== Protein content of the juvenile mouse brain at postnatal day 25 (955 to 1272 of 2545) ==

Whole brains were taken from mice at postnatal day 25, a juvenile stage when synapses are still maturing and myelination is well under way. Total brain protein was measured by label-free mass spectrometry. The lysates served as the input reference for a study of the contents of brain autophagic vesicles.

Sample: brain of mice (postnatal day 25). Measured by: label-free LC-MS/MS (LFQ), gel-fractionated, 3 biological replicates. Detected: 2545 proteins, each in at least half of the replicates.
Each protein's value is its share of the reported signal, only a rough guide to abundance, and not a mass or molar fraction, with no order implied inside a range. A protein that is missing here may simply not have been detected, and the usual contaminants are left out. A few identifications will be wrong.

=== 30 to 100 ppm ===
A0A0J9YV32
Abcd3 [P55096]
Acap2 [Q6ZQK5]
Acot11 [Q8VHQ9]
Acsl3 [Q9CZW4]
Acss1 [Q99NB1]
Adcy1 [O88444]
Agap3 [Q8VHH5]
Agfg1 [Q8K2K6]
Ahsa1 [Q8BK64]
Ak3 [Q9WTP7]
Akt2 [Q60823]
Aldh3a2 [P47740]
Alg2 [Q9DBE8]
Ampd2 [Q9DBT5]
Apoe [P08226]
Arfgap1 [Q9EPJ9]
Arfgef1 [G3X9K3]
Arfgef3 [Q3UGY8]
Arhgap32 [Q811P8]
Arhgap5 [P97393]
Arl6ip5 [Q8R5J9]
Arl8a [Q8VEH3]
Arrb1 [Q8BWG8]
Asrgl1 [Q8C0M9]
Atp5me [Q06185]
Atp5mf [P56135]
Atp6v0d1 [P51863]
Atp6v1d [P57746]
Atp9a [O70228]
Avl9 [Q80U56]
Bag6 [Q9Z1R2]
Bcas3 [Q8CCN5]
Bcr [Q6PAJ1]
Blmh [Q8R016]
Bltp3b [A2RSJ4]
Bpnt1 [Q9Z0S1]
Btbd8 [D3YUB6]
Cacnb4 [Q8R0S4]
Cad [B2RQC6]
Camk2g [Q923T9]
Camkk2 [Q8C078]
Capn5 [O08688]
Cars1 [Q9ER72]
Cbr1 [P48758]
Ccdc88a [Q5SNZ0]
Cd47 [Q61735]
Cd81 [P35762]
Cdc42 [P60766]
Cdh13 [Q9WTR5]
Cdipt [Q8VDP6]
Cep170 [Q6A065]
Cep170b [Q80U49]
Chchd3 [Q9CRB9]
Chchd6 [Q91VN4]
Chordc1 [Q9D1P4]
Cisd1 [Q91WS0]
Clptm1 [Q8VBZ3]
Cmas [Q99KK2]
Cmpk1 [Q9DBP5]
Cntnap4 [Q99P47]
Coasy [Q9DBL7]
Copb1 [Q9JIF7]
Cops3 [O88543]
Cotl1 [Q9CQI6]
Cpd [O89001]
Cplx2 [P84086]
Cpt2 [P52825]
Crip2 [Q9DCT8]
Crocc [Q8CJ40]
Csde1 [Q91W50]
Ctnna1 [P26231]
Ctnnd1 [P30999]
Ctsd [P18242]
Cxadr [P97792]
Cyb5b [Q9CQX2]
Cyb5r3 [Q9DCN2]
Cyc1 [Q9D0M3]
Cycs [P62897]
Cyrib [Q921M7]
Dab2ip [Q3UHC7]
Dagla [Q6WQJ1]
Dbt [P53395]
Ddx1 [Q91VR5]
Dgkh [D3YXJ0]
Dhrs1 [Q99L04]
Dip2a [Q8BWT5]
Dnajc13 [D4AFX7]
Dtd1 [Q9DD18]
Dtna [Q9D2N4]
Efhd2 [Q9D8Y0]
Eif2s3x/Eif2s3y [Q9Z0N1]
Eif4g3 [Q80XI3]
Eif5 [P59325]
Endod1 [Q8C522]
Entpd2 [O55026]
Ephb2 [P54763]
Erc1 [Q99MI1]
Erp44 [Q9D1Q6]
Exoc1 [Q8R3S6]
Exoc3 [Q6KAR6]
Exoc5 [Q3TPX4]
Faah [O08914]
Fabp3 [P11404]
Fabp7 [P51880]
Fam171a2 [A2A699]
Farsb [Q9WUA2]
Fech [P22315]
Fkbp4 [P30416]
Flot1 [O08917]
Fmnl1 [Q9JL26]
Fsd1 [Q7TPM6]
Gaa [P70699]
Gabrb2 [P63137]
Gabrg2 [P22723]
Ghitm [Q91VC9]
Glod4 [Q9CPV4]
Gmps [Q3THK7]
Gnas [Q6R0H7]
Gnb5 [P62881]
Gng2 [P63213]
Gnl1 [P36916]
Golga3 [P55937]
Grm1 [P97772]
Gsn [P13020]
Gsr [P47791]
Gucy1a2 [F8VQK3]
Hdac2 [P70288]
Hdac6 [Q9Z2V5]
Hdlbp [Q8VDJ3]
Hexb [P20060]
Hip1 [Q8VD75]
Homer1 [Q9Z2Y3]
Hpca [P84075]
Hsd17b10 [O08756]
Hspa1a/Hspa1b [Q61696]
Impa1 [O55023]
Ipo9 [Q91YE6]
Itgav [P43406]
Kctd16 [Q5DTY9]
Kctd17 [E0CYQ0]
Lars1 [Q8BMJ2]
Lnpep [Q8C129]
Lnpk [Q7TQ95]
Lrrc4b [P0C192]
Lrrc7 [Q80TE7]
Magi1 [Q6RHR9]
Mal2 [Q8BI08]
Map7d2 [A2AG50]
Mapre2 [Q8R001]
Mark1 [Q8VHJ5]
Mgll [O35678]
Mia3 [Q8BI84]
Mogs [Q80UM7]
Mpp3 [O88910]
Mpst [Q99J99]
Mt-Cyb [P00158]
Mtarc2 [Q922Q1]
Mtdh [Q80WJ7]
Mtmr9 [Q9Z2D0]
Myh10 [Q61879]
Nckipsd [Q9ESJ4]
Ndrg4 [Q8BTG7]
Ndufa12 [Q7TMF3]
Ndufb10 [Q9DCS9]
Ndufv2 [Q9D6J6]
Necap1 [Q9CR95]
Nedd4 [P46935]
Nfs1 [Q9Z1J3]
Nme1 [P15532]
Nsfl1c [Q9CZ44]
Nudc [O35685]
Nup155 [Q99P88]
Nup205 [A0A0J9YUD5]
Nup210 [Q9QY81]
Nup93 [Q8BJ71]
Nwd2 [Q6P5U7]
Omg [Q63912]
P2ry12 [Q9CPV9]
Pacsin2 [Q9WVE8]
Paics [Q9DCL9]
Pcbp1 [P60335]
Pcdh9 [F8VPK8]
Pdia6 [Q922R8]
Pdp1 [Q3UV70]
Pdxp [P60487]
Pex5l [Q8C437]
Pgam5 [Q8BX10]
Pgd [Q9DCD0]
Pgrmc1 [O55022]
Phactr1 [Q2M3X8]
Pik3r4 [Q8VD65]
Pitpna [P53810]
Pitpnm2 [Q6ZPQ6]
Plch2 [A2AP18]
Plcl1 [Q3USB7]
Plpp3 [Q99JY8]
Plppr3 [Q7TPB0]
Plxnc1 [Q9QZC2]
Pmpca [Q9DC61]
Pnpla8 [Q8K1N1]
Pnpt1 [Q8K1R3]
Ppa1 [Q9D819]
Ppid [Q9CR16]
Ppm1a [P49443]
Ppme1 [Q8BVQ5]
Ppp1cb [P62141]
Ppp2cb [P62715]
Ppp2r5e [Q61151]
Prdx5 [P99029]
Prkar1a [Q9DBC7]
Prkca [P20444]
Psma1 [Q9R1P4]
Psmb7 [P70195]
Psmc3 [O88685]
Psmc5 [P62196]
Psmd12 [Q9D8W5]
Ptpn9 [O35239]
Ptprj [Q64455]
Pycr2 [Q922Q4]
Qdpr [Q8BVI4]
Rab11b/Rab11a [P46638]
Rab21 [P35282]
Rab5a [Q9CQD1]
Rabl6 [Q5U3K5]
Rack1 [P68040]
Ralgapa1 [Q6GYP7]
Ralgapb [Q8BQZ4]
Rap2b [P61226]
Raph1 [F2Z3U3]
Rars1 [Q9D0I9]
Rasgrf2 [P70392]
Rer1 [Q9CQU3]
Rftn2 [Q8CHX7]
Rgs6 [Q9Z2H2]
Rogdi [Q3TDK6]
Rras2 [P62071]
Rtcb [Q99LF4]
Ruvbl1 [P60122]
Scn1a [A2APX8]
Scn2b [Q56A07]
Sdc3 [Q64519]
Septin4 [P28661]
Sez6l2 [Q4V9Z5]
Sfpq [Q8VIJ6]
Shisa7 [Q8C3Q5]
Slc12a6 [Q924N4]
Slc22a23 [Q3UHH2]
Slc25a18 [Q9DB41]
Slc25a23 [Q6GQS1]
Slc25a46 [Q9CQS4]
Slc2a13 [Q3UHK1]
Slc30a1 [Q60738]
Slc39a10 [Q6P5F6]
Slc4a1 [P04919]
Slc4a3 [P16283]
Slc4a8 [Q8JZR6]
Slc9a1 [Q61165]
Slc9a6 [A1L3P4]
Smarca4 [Q3TKT4]
Smpd3 [Q9JJY3]
Snap47 [Q8R570]
Sncb [Q91ZZ3]
Snx27 [Q3UHD6]
Sod1 [P08228]
Sorl1 [O88307]
Sort1 [Q6PHU5]
Spag9 [Q58A65]
Sparcl1 [P70663]
Srr [Q9QZX7]
St13 [Q99L47]
Stam [P70297]
Stk39 [Q9Z1W9]
Stmn1 [P54227]
Strip1 [Q8C079]
Strn3 [Q9ERG2]
Strn4 [P58404]
Stt3a [P46978]
Stt3b [Q3TDQ1]
Sugt1 [Q9CX34]
Sv2c [Q69ZS6]
Svop [Q8BFT9]
Syt7 [Q9R0N7]
Tagln3 [Q9R1Q8]
Tars1 [Q9D0R2]
Tbrg4 [Q91YM4]
Tenm2 [Q9WTS5]
Tfg [Q9Z1A1]
Thsd7a [Q69ZU6]
Timm44 [O35857]
Tmem30a [Q8VEK0]
Tnik [P83510]
Tomm40 [Q9QYA2]
Trappc8 [E9PWG2]
Trim28 [Q62318]
Trpv2 [Q9WTR1]
Tsc2 [Q61037]
Ttyh3 [Q6P5F7]
Txnrd1 [Q9JMH6]
Ube2v2 [Q9D2M8]
Ube3a [O08759]
Ubxn6 [Q99PL6]
Uqcrb [Q9D855]
Usp24 [B1AY13]
Vapb [Q9QY76]
Vat1 [Q62465]
Vat1l [Q80TB8]
Vps11 [Q91W86]
Vps13d [B1ART2]
Vps50 [Q8CI71]
Vps52 [Q8C754]
Vps53 [Q8CCB4]
Vsnl1 [P62761]
Vwa5a [Q99KC8]
Wasf3 [Q8VHI6]
Wasl [Q91YD9]
Wdr44 [Q6NVE8]
Xpo7 [Q9EPK7]